**Alpha-mannosidase (MAN2B1), Chlorocebus sabaeus [A0A0D9R2R9]**

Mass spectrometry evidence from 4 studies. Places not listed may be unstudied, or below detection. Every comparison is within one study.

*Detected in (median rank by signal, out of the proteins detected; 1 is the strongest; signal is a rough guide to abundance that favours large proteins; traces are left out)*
* Vero E6 cells (Chlorocebus sabaeus with Severe acute respiratory syndrome coronavirus 2): rank 1200 of 4300 (2 studies, 780 to 1700)
* Vero E6 cells: rank 2400 of 5100 (2 studies, 640 to 4200)
* COS-7 cells: rank 4300 of 7900 (1 study)